**BT_0305 (Putative aminoglycoside efflux pump (Acriflavine resistance protein)), Bacteroides thetaiotaomicron**

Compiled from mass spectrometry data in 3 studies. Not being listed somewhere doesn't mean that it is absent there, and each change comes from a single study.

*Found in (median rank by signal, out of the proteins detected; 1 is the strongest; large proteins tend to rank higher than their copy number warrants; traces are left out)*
• cultured cells	rank 1200 of 2000 (1 study)
• cultured cells (Bacteroides thetaiotaomicron with Agathobacter rectalis)	rank 1300 of 2000 (1 study)

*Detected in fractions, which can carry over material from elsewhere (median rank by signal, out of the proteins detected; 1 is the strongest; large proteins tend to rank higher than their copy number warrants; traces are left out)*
• cultured cells, membranes	rank 380 of 3200 (1 study)

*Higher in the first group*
• whole cells of Bacteroides thetaiotaomicron VPI-5482; BT1221 (G6PDH) deletion vs wild type: 4.2× (n=6)
• whole cells of Bacteroides thetaiotaomicron VPI-5482; rokA (glucokinase) deletion vs wild type: 2.1× (n=5)